# Rattus norvegicus Itih1 – Inter-alpha-trypsin inhibitor heavy chain H1 [B2RYM3]

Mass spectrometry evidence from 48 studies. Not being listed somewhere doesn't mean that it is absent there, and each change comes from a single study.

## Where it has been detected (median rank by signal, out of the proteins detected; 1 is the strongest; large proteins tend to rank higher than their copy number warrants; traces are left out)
- blood serum  rank 72 of 660 (2 studies, 68 to 76)
- blood plasma  rank 53 of 230 (3 studies, 39 to 61)
- skin  rank 140 of 780 (1 study)
- cerebrospinal fluid  rank 180 of 730 (2 studies, 170 to 200)
- biotube graft  rank 300 of 1600 (1 study)
- right atrium  rank 570 of 5700 (1 study)
- left atrium  rank 580 of 5600 (1 study)
- left ventricle  rank 710 of 5400 (1 study)
- right ventricle  rank 750 of 5300 (1 study)
- bronchoalveolar lavage fluid  rank 370 of 1100 (1 study)
- ovary  rank 580 of 2400 (1 study)
- heart left ventricle  rank 1100 of 3300 (4 studies, 960 to 1700)
- heart  rank 1200 of 4200 (9 studies, middle half 950 to 1300)
- lung  rank 1700 of 7600 (2 studies, 1200 to 2100)
- blood  rank 800 of 1400 (1 study)
- liver  rank 1400 of 3700 (7 studies, 980 to 1900)
- neurointermediate lobe of pituitary  rank 2500 of 7400 (2 studies, 2200 to 2700)
- kidney  rank 2500 of 7300 (3 studies, 2100 to 3200)
- skeletal muscle  rank 1900 of 3400 (1 study)
- heart primordium  rank 3000 of 7200 (1 study)
- prostate  rank 2300 of 3900 (1 study)
- glomerulus  rank 2900 of 6200 (1 study)
- trigeminal ganglion  rank 2700 of 4800 (1 study)
- spinal cord  rank 3600 of 7100 (1 study)
- frontal cortex  rank 3500 of 6700 (1 study)
- submandibular gland  rank 3100 of 4700 (1 study)
- primitive heart tube  rank 3900 of 7100 (1 study)
- testis  rank 3500 of 5600 (1 study)
- kidney tubules  rank 4100 of 5900 (1 study)

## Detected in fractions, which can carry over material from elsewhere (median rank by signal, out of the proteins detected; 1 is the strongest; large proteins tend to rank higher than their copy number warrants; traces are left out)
- blood plasma, depleted of abundant proteins  rank 68 of 2800 (2 studies, 46 to 90)
- primary hepatocytes, culture medium  rank 150 of 720 (1 study)
- right ventricle, mitochondria  rank 600 of 2500 (1 study)

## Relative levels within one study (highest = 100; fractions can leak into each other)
- lung 100, skeletal muscle 51, kidney 39, testis 22

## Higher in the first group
- bile acid diet (1% w/w, 10 days) vs control diet, in colonic epithelial cells isolated from male Wistar Munich rats: 1.4x (n=5)
- doxorubicin vs saline, in hearts of young Sprague-Dawley rats, males and females pooled: 1.6x (n=6)
- 4 h after 13.5 min ischemia-reperfusion vs early time point, without preconditioning, in left ventricular myocardium of adult male Sprague-Dawley rats: 1.8x (n=8)
- 3 h after oleic acid vs before treatment, in lung tissue of rats: 5x (n=3)
- 6 h after oleic acid vs before treatment, in lung tissue of rats: 3.6x (n=3)
- cryoapplication spinal cord injury site vs intact (15 h), in spinal cord of adult Sprague-Dawley rats: 4.9x (n=2)

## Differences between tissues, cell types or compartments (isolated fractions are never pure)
- defect callus with scaffold vs contralateral bone, diabetic rats, 21 days, in femoral bone tissue of rats: 1.8x higher (n=4)
- tubules vs glomeruli, after ex vivo perifusion, in Rattus norvegicus: 5.3x lower (n=3)
- lung vs kidney, in Rattus norvegicus: 2.4x higher (n=4)
- testis vs kidney, in Rattus norvegicus: 1.7x lower (n=4)